== Phytanoyl-CoA dioxygenase domain-containing protein 1 (Phyhd1) in Rattus norvegicus ==

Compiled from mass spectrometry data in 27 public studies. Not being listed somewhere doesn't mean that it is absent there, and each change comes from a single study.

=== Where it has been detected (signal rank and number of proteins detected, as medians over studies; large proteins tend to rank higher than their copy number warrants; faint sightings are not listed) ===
  NR8383 cells [#860 of 3700 (2 studies, 710 to 1000)]
  NR8383 macrophages [#640 of 1300 (1 study)]
  kidney [#1300 of 5100 (5 studies, 1100 to 1500)]
  liver [#1200 of 3700 (7 studies, 210 to 1700)]
  urine [#960 of 1900 (1 study)]
  primary hepatocytes [#1100 of 2200 (1 study)]
  spinal cord [#2700 of 6200 (3 studies, 2500 to 3800)]
  kidney tubules [#3000 of 5900 (1 study)]
  neurointermediate lobe of pituitary [#3500 of 7400 (2 studies, 3200 to 3900)]
  bone marrow mesenchymal stromal cells [#3600 of 7300 (1 study)]
  frontal cortex [#3000 of 4800 (1 study)]

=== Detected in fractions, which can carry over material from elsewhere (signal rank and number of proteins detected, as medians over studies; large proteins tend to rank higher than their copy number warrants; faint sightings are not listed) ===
  juxtamedullary renal cortex, depleted of abundant proteins [#370 of 1500 (1 study)]
  outer renal cortex, depleted of abundant proteins [#410 of 1500 (1 study)]

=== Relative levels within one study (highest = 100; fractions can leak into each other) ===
  kidney 100
  microvascular fragment spheroids 100, angiotumoroids 14

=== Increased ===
  hippocampus of young (1.5-month-old) male rats; NHE6 knockout vs wild type: 1.5-fold (n=7)
  hippocampus of 8.5-month-old male rats; NHE6 knockout vs wild type: 2.3-fold (n=7)

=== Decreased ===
  angiotumoroids of primary rat breast tumor cells co-cultured with adipose-derived microvascular fragments in low-attachment culture vs spheroids of rat adipose-derived microvascular fragments grown in low-attachment culture; angiotumoroid (tumor cells plus microvascular fragments) vs microvascular fragment spheroid: 6.6-fold (n=4)
  primary cells from DMBA-induced mammary tumours of female Wistar rats, expanded in culture; 3D spheroid culture vs 2D monolayer culture: 1.9-fold (n=5)
  T10 spinal cord tissue of adult female rats; spinal cord injury vs sham-operated control: 11-fold (n=3)

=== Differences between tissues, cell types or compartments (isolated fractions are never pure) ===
  Rattus norvegicus; kidney vs lung: quantified only in kidney (n=8, technical repeats)
  Rattus norvegicus; tubules vs glomeruli, after ex vivo perifusion: 9.5-fold higher (n=3)
  Rattus norvegicus; testis vs kidney: quantified only in kidney (n=4)